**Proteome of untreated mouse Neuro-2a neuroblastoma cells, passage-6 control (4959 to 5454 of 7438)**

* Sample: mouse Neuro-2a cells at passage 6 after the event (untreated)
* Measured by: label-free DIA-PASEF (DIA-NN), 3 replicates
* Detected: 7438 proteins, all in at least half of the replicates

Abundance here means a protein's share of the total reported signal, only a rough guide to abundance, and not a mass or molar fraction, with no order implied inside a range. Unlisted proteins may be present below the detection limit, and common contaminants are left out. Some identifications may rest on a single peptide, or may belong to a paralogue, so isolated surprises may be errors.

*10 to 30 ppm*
Symbol,Name
8030462N17Rik,RIKEN cDNA 8030462N17 gene
Abca3,Phospholipid-transporting ATPase ABCA3
Abcd1,ATP-binding cassette sub-family D member 1
Abcf3,ATP-binding cassette sub-family F member 3
Abhd17b/Abhd17a,Alpha/beta hydrolase domain-containing protein 17B
Abraxas2,BRISC complex subunit Abraxas 2
Acss2,"Acetyl-coenzyme A synthetase, cytoplasmic"
Ada,Adenosine deaminase
Adam15,Disintegrin and metalloproteinase domain-containing protein 15
Adam23,Disintegrin and metalloproteinase domain-containing protein 23
Afg2b,ATPase family gene 2 protein homolog B
Akap7,A-kinase anchor protein 7 isoform gamma
Akap9,A-kinase anchor protein 9
Akirin2,Akirin-2
Alas1,"5-aminolevulinate synthase, non-specific, mitochondrial"
Aldoc,Fructose-bisphosphate aldolase C
Alg14,UDP-N-acetylglucosamine transferase subunit ALG14
Amacr,Alpha-methylacyl-CoA racemase
Ambra1,Activating molecule in BECN1-regulated autophagy protein 1
Ampd3,AMP deaminase 3
Anapc10,Anaphase-promoting complex subunit 10
Anapc4,Anaphase-promoting complex subunit 4
Ankrd10,Ankyrin repeat domain-containing protein 10
Ankrd26,Ankyrin repeat domain-containing protein 26
Apeh,Acylamino-acid-releasing enzyme
Aplp1,Amyloid beta precursor like protein 1
Aptx,Aprataxin
Arb2a,Cotranscriptional regulator ARB2A
Arfgef2,Brefeldin A-inhibited guanine nucleotide-exchange protein 2
Arfip2,Arfaptin-2
Arhgap10,Rho GTPase-activating protein 10
Arhgap11a,Rho GTPase-activating protein 11A
Arhgap26,Rho GTPase-activating protein 26
Arhgap35,Rho GTPase-activating protein 35
Arhgap39,Rho GTPase-activating protein 39
Arl6ip4,ADP-ribosylation factor-like protein 6-interacting protein 4
Armcx1,Armadillo repeat-containing X-linked protein 1
Armh3,Armadillo-like helical domain-containing protein 3
Arvcf,Splicing regulator ARVCF
Asic1,Acid-sensing ion channel 1
Ate1,Arginyl-tRNA--protein transferase 1
Atf4,Cyclic AMP-dependent transcription factor ATF-4
Atg16l1,Autophagy-related protein 16-1
Atg9a,Autophagy-related protein 9A
Atp11a/Atp11b/Atp11c,Phospholipid-transporting ATPase IH
Atp9b,Probable phospholipid-transporting ATPase IIB
Atrnl1,Attractin-like protein 1
Avl9,Late secretory pathway protein AVL9 homolog
Bcl2l1,Bcl-2-like protein 1
Bex2,Protein BEX2
Bltp2,Bridge-like lipid transfer protein family member 2
Bmp1,Bone morphogenetic protein 1
Bmpr2,Bone morphogenetic protein receptor type-2
Bphl,Serine hydrolase BPHL
Btg3,Protein BTG3
C1qbp,"Complement component 1 Q subcomponent-binding protein, mitochondrial"
Camk1d,Calcium/calmodulin-dependent protein kinase type 1D
Camkv,CaM kinase-like vesicle-associated protein
Capg,Macrophage-capping protein
Carm1,Histone-arginine methyltransferase CARM1
Cc2d1b,Coiled-coil and C2 domain-containing protein 1B
Ccdc14,Coiled-coil domain-containing protein 14
Ccdc186,Coiled-coil domain-containing protein 186
Ccdc28a,Coiled-coil domain-containing 28A
Ccdc59,Thyroid transcription factor 1-associated protein 26
Ccdc91,Coiled-coil domain-containing protein 91
Ccdc92,Coiled-coil domain-containing protein 92
Ccs,Copper chaperone for superoxide dismutase
Ccz1,Vacuolar fusion protein CCZ1 homolog
Cd276,CD276 antigen
Cdc42bpa,Serine/threonine-protein kinase MRCK alpha
Cdc42ep4,Cdc42 effector protein 4
Cdca7l,Cell division cycle-associated 7-like protein
Cdk13,Cyclin-dependent kinase 13
Cdk5,Cyclin-dependent kinase 5
Cdkal1,Threonylcarbamoyladenosine tRNA methylthiotransferase
Cdyl,Chromodomain Y-like protein
Cenpu,Centromere protein U
Cep120,Centrosomal protein of 120 kDa
Cep135,Centrosomal protein of 135 kDa
Cep162,Centrosomal protein of 162 kDa
Cep20,Centrosomal protein 20
Cep57l1,Centrosomal protein CEP57L1
Cep68,Centrosomal protein of 68 kDa
Cfap36,Cilia- and flagella-associated protein 36
Chka,Choline kinase alpha
Chmp2b,Charged multivesicular body protein 2b
Chsy1,Chondroitin sulfate synthase 1
Clcn3,H(+)/Cl(-) exchange transporter 3
Clcn4,H(+)/Cl(-) exchange transporter 4
Clspn,Claspin
Cntfr,Ciliary neurotrophic factor receptor subunit alpha
Cog4,Conserved oligomeric Golgi complex subunit 4
Cog7,Conserved oligomeric Golgi complex subunit 7
Col22a1,"Collagen, type XXII, alpha 1"
Colgalt2,Procollagen galactosyltransferase 2
Coro2b,Coronin-2B
Cox7a1,"Cytochrome c oxidase subunit 7A1, mitochondrial"
Cpne1,Copine-1
Crk,Adapter molecule crk
Crlf3,Cytokine receptor-like factor 3
Ctdnep1,CTD nuclear envelope phosphatase 1
Ctu1,Cytoplasmic tRNA 2-thiolation protein 1
Cuta,Protein CutA
Cwf19l1,CWF19-like protein 1
Cystm1,Cysteine-rich and transmembrane domain-containing protein 1
Dbr1,Lariat debranching enzyme
Dchs1,Protocadherin-16
Dclk1,Serine/threonine-protein kinase DCLK1
Dcp1a,mRNA-decapping enzyme 1A
Deaf1,Deformed epidermal autoregulatory factor 1 homolog
Dennd4c,DENN domain-containing protein 4C
Desi2,Deubiquitinase DESI2
Dis3l2,DIS3-like exonuclease 2
Dlg4,Disks large homolog 4
Dlgap5,Disks large-associated protein 5
Dmac2,Distal membrane-arm assembly complex protein 2
Dnajc14,DnaJ homolog subfamily C member 14
Dot1l,"Histone-lysine N-methyltransferase, H3 lysine-79 specific"
Dynlt1,Dynein light chain Tctex-type 1
E2f4,Transcription factor E2F4
Echdc1,Ethylmalonyl-CoA decarboxylase
Egfr,Epidermal growth factor receptor
Ehbp1,EH domain-binding protein 1
Ehd3/Ehd4,EH domain-containing protein 3
Eif2ak4,eIF-2-alpha kinase GCN2
Eif2b1,Translation initiation factor eIF2B subunit alpha
Elf1,ETS-related transcription factor Elf-1
Elmo2,Engulfment and cell motility protein 2
Elovl7,Very long chain fatty acid elongase 7
Emilin1,EMILIN-1
Espl1,Separin
Evi5,Ecotropic viral integration site 5 protein
Exoc5,Exocyst complex component 5
Fam171b,Protein FAM171B
Fam204a,Protein FAM204A
Fam222b,Protein FAM222B
Fars2,"Phenylalanine--tRNA ligase, mitochondrial"
Fbxw8,F-box/WD repeat-containing protein 8
Fcgrt,IgG receptor FcRn large subunit p51
Fkbp10,Peptidyl-prolyl cis-trans isomerase FKBP10
Fra10ac1,Protein FRA10AC1 homolog
Frmd8,FERM domain-containing protein 8
Fsd1,Fibronectin type III and SPRY domain-containing protein 1
Fut11,GDP-fucose protein O-fucosyltransferase 4
Gabarapl1,Gamma-aminobutyric acid receptor-associated protein-like 1
Gipc1/Gipc3,PDZ domain-containing protein GIPC1
Gk5,Glycerol kinase 5
Glrx,Glutaredoxin-1
Gm50478,"Predicted gene, 50478"
Gnl1,Guanine nucleotide-binding protein-like 1
Gpalpp1,GPALPP motifs-containing protein 1
Gpatch11,G patch domain-containing protein 11
Gpbp1,Vasculin
Gramd4,GRAM domain-containing protein 4
Gtf2h3,General transcription factor IIH subunit 3
Gxylt1,Glucoside xylosyltransferase 1
Gyg1,Glycogenin-1
Hdhd2,Haloacid dehalogenase-like hydrolase domain-containing protein 2
Hectd4,HECT domain E3 ubiquitin protein ligase 4
Herc1,HECT and RLD domain-containing E3 ubiquitin protein ligase family member 1
Hmg20b,SWI/SNF-related matrix-associated actin-dependent regulator of chromatin subfamily E member 1-related
Hmgcll1,"3-hydroxy-3-methylglutaryl-CoA lyase, cytoplasmic"
Hspbap1,HSPB1-associated protein 1
Htatsf1,17S U2 SnRNP complex component HTATSF1
Hycc2/Hycc1,Hyccin 2
Ide,Insulin-degrading enzyme
Ifrd1,Interferon-related developmental regulator 1
Il1rap,Interleukin-1 receptor accessory protein
Ino80,Chromatin-remodeling ATPase INO80
Ino80c,INO80 complex subunit C
Ints10,Integrator complex subunit 10
Ipo9,Importin-9
Irag1,"Inositol 1,4,5-triphosphate receptor associated 1"
Itga7,Integrin alpha-7
Itgb5,Integrin beta-5
Itsn2,Intersectin-2
Jade2,E3 ubiquitin-protein ligase Jade-2
Jade3,Protein Jade-3
Jak3,Tyrosine-protein kinase JAK3
Jarid2,Protein Jumonji
Jmjd1c,Probable JmjC domain-containing histone demethylation protein 2C
Jph1,Junctophilin-1
Kank2,KN motif and ankyrin repeat domain-containing protein 2
Kctd17,Potassium channel tetramerisation domain-containing 17
Kif14,Kinesin-like protein KIF14
Kif5a,Kinesin heavy chain isoform 5A
Kifap3,Kinesin-associated protein 3
Kifbp,KIF-binding protein
Klf4/Klf5/Klf6/…,Krueppel-like factor 4
Kmt2c,Histone-lysine N-methyltransferase 2C
Kmt2d,Histone-lysine N-methyltransferase 2D
Lcmt1,Leucine carboxyl methyltransferase 1
Leng8,Leukocyte receptor cluster member 8 homolog
Limd2,LIM domain-containing protein 2
Lin54,Protein lin-54 homolog
Lin9,Protein lin-9 homolog
Loxl2,Lysyl oxidase homolog 2
Lrch4,Leucine-rich repeat and calponin homology domain-containing protein 4
Lrp6,Low-density lipoprotein receptor-related protein 6
Lrp8,Low-density lipoprotein receptor-related protein 8
Lrrc41,Leucine-rich repeat-containing protein 41
Lrrc57,Leucine-rich repeat-containing protein 57
Lrrc8a,Volume-regulated anion channel subunit LRRC8A
Lrrcc1,Leucine-rich repeat and coiled-coil domain-containing protein 1
Lsm1,U6 snRNA-associated Sm-like protein LSm1
Lsp1,Lymphocyte-specific protein 1
Ltn1,E3 ubiquitin-protein ligase listerin
Lyn,Tyrosine-protein kinase Lyn
Lzts2,Leucine zipper putative tumor suppressor 2
Mafk,Transcription factor MafK
Map1lc3a,Microtubule-associated protein 1 light chain 3 alpha
Map2k4,Dual specificity mitogen-activated protein kinase kinase 4
Map4,Microtubule-associated protein
Marchf5,E3 ubiquitin-protein ligase MARCHF5
Mark1/Mark3,Serine/threonine-protein kinase MARK1
Mast4,Microtubule-associated serine/threonine-protein kinase 4
Mbip,MAP3K12-binding inhibitory protein 1
Mbp,Myelin basic protein
Mcrs1,Microspherule protein 1
Med1,Mediator of RNA polymerase II transcription subunit 1
Med14,Mediator of RNA polymerase II transcription subunit 14
Med15,Mediator of RNA polymerase II transcription subunit 15
Med24,Mediator of RNA polymerase II transcription subunit 24
Mef2d,Myocyte-specific enhancer factor 2D
Mettl14,N(6)-adenosine-methyltransferase non-catalytic subunit METTL14
Mettl16,RNA N(6)-adenosine-methyltransferase METTL16
Mettl26,Methyltransferase-like 26
Mical3,[F-actin]-monooxygenase MICAL3
Mideas,Mitotic deacetylase-associated SANT domain protein
Mindy1,Ubiquitin carboxyl-terminal hydrolase MINDY-1
Mindy3,Ubiquitin carboxyl-terminal hydrolase MINDY-3
Mnd1,Meiotic nuclear division protein 1 homolog
Mob2,MOB kinase activator 2
Mob4,MOB-like protein phocein
Mpzl1,Myelin protein zero-like protein 1
Mrps18c,Small ribosomal subunit protein bS18m
Msl3,MSL complex subunit 3
Msto1,Protein misato homolog 1
Mtfr1,Mitochondrial fission regulator 1
Mtmr2,"Phosphatidylinositol-3,5-bisphosphate 3-phosphatase MTMR2"
Mtmr7,Phosphatidylinositol-3-phosphate phosphatase MTMR7
Mtrfr,Mitochondrial translation release factor in rescue
Mul1,Mitochondrial ubiquitin ligase activator of NFKB 1
Mxra8,Matrix remodeling-associated protein 8
Myo19,Unconventional myosin-XIX
Myo9b,Unconventional myosin-IXb
Nab2,NGFI-A-binding protein 2
Naf1,H/ACA ribonucleoprotein complex non-core subunit NAF1
Nagk,N-acetyl-D-glucosamine kinase
Nanp,N-acylneuraminate-9-phosphatase
Nckap5l,Nck-associated protein 5-like
Ncoa4,Nuclear receptor coactivator 4
Ncoa7,Nuclear receptor coactivator 7
Nek7,Serine/threonine-protein kinase Nek7
Neurl4,Neuralized-like protein 4
Nf2,Merlin
Nfe2l1,Endoplasmic reticulum membrane sensor NFE2L1
Nhlrc3,NHL repeat-containing protein 3
Nme7,Nucleoside diphosphate kinase homolog 7
Nol3,Nucleolar protein 3
Nr2f2,COUP transcription factor 2
Nrbp1,Nuclear receptor-binding protein
Nrsn1,Neurensin-1
Nsun6,tRNA (cytosine(72)-C(5))-methyltransferase NSUN6
Nubp1,Cytosolic Fe-S cluster assembly factor NUBP1
Nudt7,Peroxisomal coenzyme A diphosphatase NUDT7
Ofd1,Centriole and centriolar satellite protein OFD1
Optn,Optineurin
Osbpl5,Oxysterol-binding protein-related protein 5
Otud4,OTU domain-containing protein 4
Otud7b,OTU domain-containing protein 7B
Pacs1,Phosphofurin acidic cluster sorting protein 1
Pan3,PAN2-PAN3 deadenylation complex subunit Pan3
Panx1,Pannexin-1
Patl1,Protein PAT1 homolog 1
Pawr,PRKC apoptosis WT1 regulator protein
Pax6,Paired box protein Pax-6
Pcdhga4/Pcdha4,Protocadherin gamma-A4
Pcmtd2,Protein-L-isoaspartate O-methyltransferase domain-containing protein 2
Pdcd2,Programmed cell death protein 2
Pdcd2l,Programmed cell death protein 2-like
Pdcd7,Programmed cell death protein 7
Pde5a,"cGMP-specific 3',5'-cyclic phosphodiesterase"
Pex26,Peroxisome assembly protein 26
Pfkfb2,"6-phosphofructo-2-kinase/fructose-2,6-bisphosphatase 2"
Phactr4,Phosphatase and actin regulator 4
Phc3,Polyhomeotic-like protein 3
Phf12,PHD finger protein 12
Phf8,Histone lysine demethylase PHF8
Phyh,"Phytanoyl-CoA dioxygenase, peroxisomal"
Pick1,PRKCA-binding protein
Pigb,"GPI alpha-1,2-mannosyltransferase 3"
Pip4k2a/Pip4k2b,Phosphatidylinositol 5-phosphate 4-kinase type-2 alpha
Pla2g12a,Group XIIA secretory phospholipase A2
Plxnc1,Plexin-C1
Poglut3,Protein O-glucosyltransferase 3
Pole,DNA polymerase epsilon catalytic subunit A
Polr2m,DNA-directed RNA polymerase II subunit GRINL1A
Polr3c,DNA-directed RNA polymerase III subunit RPC3
Polr3h,DNA-directed RNA polymerase III subunit RPC8
Ppm1h,Protein phosphatase 1H
Ppp2r2d,Serine/threonine-protein phosphatase 2A 55 kDa regulatory subunit B delta isoform
Prim2,DNA primase large subunit
Prmt3,Protein arginine N-methyltransferase 3
Prmt6,Protein arginine N-methyltransferase 6
Psmb10,Proteasome subunit beta type-10
Psmg2,Proteasome assembly chaperone 2
Ptgr1,Prostaglandin reductase 1
Ptpn2,Tyrosine-protein phosphatase non-receptor type 2
Pwwp2b,PWWP domain-containing protein 2B
Pygl,"Glycogen phosphorylase, liver form"
Q8K207,Uncharacterized protein C1orf21 homolog
Rab22a,Ras-related protein Rab-22A
Rabggta,Geranylgeranyl transferase type-2 subunit alpha
Ralgapa1,Ral GTPase-activating protein subunit alpha-1
Rasal3,RAS protein activator like-3
Rbfa,"Putative ribosome-binding factor A, mitochondrial"
Rbmx2,"RNA-binding motif protein, X-linked 2"
Reep3,Receptor expression-enhancing protein 3
Rela,Transcription factor p65
Repin1,DNA-binding protein REPIN1
Retreg1,Reticulophagy regulator 1
Rex1bd,Required for excision 1-B domain-containing protein
Rexo1,RNA exonuclease 1 homolog
Rhot2,Mitochondrial Rho GTPase 2
Ric3,Protein RIC-3
Rims2,Regulating synaptic membrane exocytosis protein 2
Riok1,Serine/threonine-protein kinase RIO1
Rnf113a2,Ring finger protein 113A2
Rnf123,E3 ubiquitin-protein ligase RNF123
Rnf13,E3 ubiquitin-protein ligase RNF13
Rnf25,E3 ubiquitin-protein ligase RNF25
RO60,RNA-binding protein Ro60
Rpf1,Ribosome production factor 1
Rpp30,Ribonuclease P protein subunit p30
Rps6ka1,Ribosomal protein S6 kinase alpha-1
Rps6kc1,Ribosomal protein S6 kinase delta-1
Rpusd2,Pseudouridylate synthase RPUSD2
Rraga,Ras-related GTP-binding protein A
Rtkn2,Rhotekin-2
Rxrb/Rxrg/Rxra,Retinoic acid receptor RXR-beta
Saal1,Protein SAAL1
Satb1/Satb2,DNA-binding protein SATB1
Sc5d,Lathosterol oxidase
Scap,Sterol regulatory element-binding protein cleavage-activating protein
Scyl1,N-terminal kinase-like protein
Sdhaf3,"Succinate dehydrogenase assembly factor 3, mitochondrial"
Sec24a,Protein transport protein Sec24A
Sel1l3,Protein sel-1 homolog 3
Selenof,Selenoprotein F
Selenon,Selenoprotein N
Sema4d,Semaphorin-4D
Serpinb6,Serpin B6
Setdb1,Histone-lysine N-methyltransferase SETDB1
Setx,Probable helicase senataxin
Sgcb,Beta-sarcoglycan
Sh3bp1,SH3 domain-binding protein 1
Sh3kbp1,SH3 domain-containing kinase-binding protein 1
Sh3pxd2b,SH3 and PX domain-containing protein 2B
Sipa1,Signal-induced proliferation-associated protein 1
Sirt5,"NAD-dependent protein deacylase sirtuin-5, mitochondrial"
Ska3,SKA complex subunit 3
Slc12a6,Solute carrier family 12 member 6
Slc23a2,Solute carrier family 23 member 2
Slc25a17,Peroxisomal membrane protein PMP34
Slc25a19,Mitochondrial thiamine pyrophosphate carrier
Slc27a3,Long-chain fatty acid transport protein 3
Slc30a1,Proton-coupled zinc antiporter SLC30A1
Slc5a6,Sodium-dependent multivitamin transporter
Slc6a8,Sodium- and chloride-dependent creatine transporter 1
Slc7a6,Y+L amino acid transporter 2
Slc7a6os,Probable RNA polymerase II nuclear localization protein SLC7A6OS
Smarcal1,SWI/SNF-related matrix-associated actin-dependent regulator of chromatin subfamily A-like protein 1
Smarcc2,SWI/SNF complex subunit SMARCC2
Smg8,Nonsense-mediated mRNA decay factor SMG8
Smg9,Nonsense-mediated mRNA decay factor SMG9
Snapin,SNARE-associated protein Snapin
Snrnp48,U11/U12 small nuclear ribonucleoprotein 48 kDa protein
Snx11,Sorting nexin-11
Snx15,Sorting nexin-15
Snx7,Sorting nexin-7
Sohlh2,Spermatogenesis- and oogenesis-specific basic helix-loop-helix-containing protein 2
Sp2,Transcription factor Sp2
Spc25,Kinetochore protein Spc25
Spred1,"Sprouty-related, EVH1 domain-containing protein 1"
Sptlc1,Serine palmitoyltransferase 1
Spty2d1,Protein SPT2 homolog
Sra1,Steroid receptor RNA activator 1
Srebf2,Sterol regulatory element-binding protein 2
Ssh2,Protein phosphatase Slingshot homolog 2
Stambpl1,AMSH-like protease
Stard7,"StAR-related lipid transfer protein 7, mitochondrial"
Stat1,Signal transducer and activator of transcription 1
Stat5a/Stat5b,Signal transducer and activator of transcription 5A
Stk4,Serine/threonine-protein kinase 4
Stn1,CST complex subunit STN1
Sun1,SUN domain-containing protein 1
Supt3,"SPT3, SAGA and STAGA complex component"
Sypl1,Synaptophysin-like protein 1
Syt6,Synaptotagmin-6
Tada3,Transcriptional adapter 3
Taf11,Transcription initiation factor TFIID subunit 11
Taf6l,TAF6-like RNA polymerase II p300/CBP-associated factor-associated factor 65 kDa subunit 6L
Talpid3,Protein TALPID3
Tanc2,Protein TANC2
Taok1,Serine/threonine-protein kinase TAO1
Tbc1d5,TBC1 domain family member 5
Tcaf1,TRPM8 channel-associated factor 1
Tfb2m,"Dimethyladenosine transferase 2, mitochondrial"
Tgfb2,Transforming growth factor beta-2 proprotein
Thap1,THAP domain-containing protein 1
Thg1l,Probable tRNA(His) guanylyltransferase
Thsd7a,Thrombospondin type-1 domain-containing protein 7A
Tln2,Talin-2
Tmc4,Voltage-gated chloride channel TMC4
Tmem177,Transmembrane protein 177
Tmem222,Transmembrane protein 222
Tmem63c,Osmosensitive cation channel TMEM63C
Tmem65,Transmembrane protein 65
Tmub2,Transmembrane and ubiquitin-like domain-containing protein 2
Tnrc6a,Trinucleotide repeat-containing gene 6A protein
Toe1,Target of EGR1 protein 1
Tom1l1,TOM1-like protein 1
Top3b,DNA topoisomerase 3-beta-1
Tpbg,Trophoblast glycoprotein
Tpbgl,Trophoblast glycoprotein-like
Tpcn1,Two pore calcium channel protein 1
Tprg1l,Tumor protein p63-regulated gene 1-like protein
Tpst1,Protein-tyrosine sulfotransferase 1
Tradd,Tumor necrosis factor receptor type 1-associated DEATH domain protein
Trappc2l,Trafficking protein particle complex subunit 2-like protein
Trim56,E3 ubiquitin-protein ligase TRIM56
Triobp,TRIO and F-actin-binding protein
Trmt1,tRNA (guanine(26)-N(2))-dimethyltransferase
Trmt61a,tRNA (adenine(58)-N(1))-methyltransferase catalytic subunit TRMT61A
Trpm7,Transient receptor potential cation channel subfamily M member 7
Trub2,"Pseudouridylate synthase TRUB2, mitochondrial"
Tsc2,Tuberin
Tsc22d2,TSC22 domain family protein 2
Tspyl1,Testis-specific Y-encoded-like protein 1
Ttc14,Tetratricopeptide repeat protein 14
Ttc27,Tetratricopeptide repeat protein 27
Ttc9b,Tetratricopeptide repeat protein 9B
Ttc9c,Tetratricopeptide repeat protein 9C
Txndc11,Thioredoxin domain-containing protein 11
Txnrd2,"Thioredoxin reductase 2, mitochondrial"
Uap1,UDP-N-acetylhexosamine pyrophosphorylase
Uba6,Ubiquitin-like modifier-activating enzyme 6
Ube2q1,Ubiquitin-conjugating enzyme E2 Q1
Ubn1,Ubinuclein-1
Unc119b/Unc119,Protein unc-119 homolog B
Upf2,Regulator of nonsense transcripts 2
Upf3b,UPF3 regulator of nonsense transcripts homolog B (yeast)
Usp12/Usp46,Ubiquitin carboxyl-terminal hydrolase 12
Usp16,Ubiquitin carboxyl-terminal hydrolase 16
Usp22,Ubiquitin carboxyl-terminal hydrolase 22
Usp30,Ubiquitin carboxyl-terminal hydrolase 30
Usp4,Ubiquitin carboxyl-terminal hydrolase 4
Uvrag,UV radiation resistance-associated protein
Vangl2,Vang-like protein 2
Vezt,Vezatin
Vps16,Vacuolar protein sorting-associated protein 16 homolog
Vps37a,Vacuolar protein sorting-associated protein 37A
Vps41,Vacuolar protein sorting-associated protein 41 homolog
Vps53,Vacuolar protein sorting-associated protein 53 homolog
Wars2,"Tryptophan--tRNA ligase, mitochondrial"
Wdhd1,WD repeat and HMG-box DNA-binding protein 1
Wdr26,WD repeat-containing protein 26
Wdr62,WD repeat-containing protein 62
Wdr81,WD repeat-containing protein 81
Wdtc1,WD and tetratricopeptide repeats protein 1
Whr1,Winged helix repair factor 1
Wipf2,WAS/WASL-interacting protein family member 2
Wwp1/Wwp2,NEDD4-like E3 ubiquitin-protein ligase WWP1
Xrcc4,DNA repair protein XRCC4
Yeats2,YEATS domain-containing protein 2
Yipf5,Protein YIPF5
Yju2,Splicing factor YJU2
Ythdc2,3'-5' RNA helicase YTHDC2
Zbtb2,Zinc finger and BTB domain-containing 2
Zbtb33,Transcriptional regulator Kaiso
Zc3h10,Zinc finger CCCH domain-containing protein 10
Zdbf2,DBF4-type zinc finger-containing protein 2 homolog
Zdhhc13,Palmitoyltransferase ZDHHC13
Zfp105,Zinc finger protein 105
Zfp212,Zinc finger protein 212
Zfp512b,Zinc finger protein 512B
Zfpm1,Zinc finger protein ZFPM1
Zhx1,Zinc fingers and homeoboxes protein 1
Zmiz2,Zinc finger MIZ domain-containing protein 2
Znf22,Zinc finger protein 22
Znf428,Zinc finger protein 428
Znf639,Zinc finger protein 639
Znf787,Zinc finger protein 787
Zscan26,Zinc finger and SCAN domain-containing protein 26